== FABP3 Fatty acid-binding protein, heart in Bos taurus [P10790] ==

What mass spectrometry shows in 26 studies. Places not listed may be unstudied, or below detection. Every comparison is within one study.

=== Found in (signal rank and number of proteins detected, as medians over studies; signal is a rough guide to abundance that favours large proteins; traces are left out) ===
- milk somatic cells: no. 13 of 1500 (1 study)
- Brie cheese (microbial community with Bos taurus): no. 23 of 1400 (1 study)
- sour cream (microbial community with Bos taurus): no. 16 of 400 (1 study)
- yogurt (microbial community with Bos taurus): no. 25 of 580 (1 study)
- cottage cheese (microbial community with Bos taurus): no. 28 of 700 (1 study)
- milk: no. 27 of 400 (3 studies, 16 to 44)
- kefir (microbial community with Bos taurus): no. 29 of 390 (1 study)
- milk (Bos mutus with Bos taurus): no. 33 of 410 (1 study)
- oocytes: no. 120 of 700 (2 studies, 100 to 140)
- corpus luteum: no. 260 of 1700 (1 study)
- skeletal muscle: no. 160 of 590 (2 studies, 120 to 190)
- foodcrust: no. 99 of 230 (1 study)
- vitreous humor: no. 240 of 1200 (1 study)
- longissimus thoracis muscle: no. 220 of 600 (1 study)
- soft palate epithelial cells (Bos taurus with Foot-and-mouth disease virus): no. 440 of 2400 (1 study)
- 4-6 cell embryo: no. 400 of 1600 (1 study)
- embryo: no. 410 of 1700 (1 study)
- granulosa cells: no. 730 of 4100 (1 study)
- cumulus cells: no. 550 of 2100 (1 study)
- cerebral cortex: no. 440 of 1200 (1 study)
- kidney: no. 960 of 5200 (1 study)
- myoblasts: no. 1100 of 4800 (1 study)
- sperm: no. 740 of 2100 (2 studies, 530 to 950)
- 8-12 cell embryo: no. 750 of 1600 (1 study)
- arcuate nucleus: no. 1400 of 4300 (1 study)

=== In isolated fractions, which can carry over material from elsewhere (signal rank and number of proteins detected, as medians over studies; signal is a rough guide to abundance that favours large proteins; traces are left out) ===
- milk, extracellular vesicles: no. 14 of 500 (2 studies, 11 to 18)
- infant formula, extracellular vesicles: no. 21 of 480 (1 study)
- heart, mitochondria: no. 480 of 3500 (1 study)

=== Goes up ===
- estrous cycle day 8-12 vs day 5-7 [corpus luteum of German Fleckvieh dairy cows]: 10x (n=8)